# ARG2, Amino-acid acetyltransferase, mitochondrial, Saccharomyces cerevisiae

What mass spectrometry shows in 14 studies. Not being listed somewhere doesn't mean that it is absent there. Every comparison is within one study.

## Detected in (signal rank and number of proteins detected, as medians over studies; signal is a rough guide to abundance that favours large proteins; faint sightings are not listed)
cultured cells [no. 2300 of 3800 (10 studies, middle half 1500 to 2500)]

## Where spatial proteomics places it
mitochondrion [yeast cells]

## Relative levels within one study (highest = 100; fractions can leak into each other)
fractions of cultured cells: 3,000 g pellet 100, 1,000 g pellet 61, 6,000 g pellet 19, 78,000 g pellet 4, down to 12,000 g pellet 2

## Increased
whole cells of Saccharomyces cerevisiae strain BY4741 | oleate vs glucose as carbon source | 2.1-fold (n=4)

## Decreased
wild-type Saccharomyces cerevisiae cells grown in SCD medium | tunicamycin (4 h) vs untreated | 1.7-fold (n=4)
Saccharomyces cerevisiae chemostat cultures at dilution rate 0.2 per hour | nitrogen limitation (C/N 30) vs carbon limitation | 1.6-fold (n=2)
Saccharomyces cerevisiae chemostat cultures at dilution rate 0.2 per hour | nitrogen limitation (C/N 50) vs carbon limitation | 1.9-fold (n=2)
Saccharomyces cerevisiae chemostat cultures at dilution rate 0.2 per hour | nitrogen limitation (C/N 115) vs carbon limitation | 1.9-fold (n=2)
clarified lysate of Saccharomyces cerevisiae BY4742 cells from log-phase culture | desiccated and rehydrated soluble fraction vs total lysate | 2.1-fold (n=3)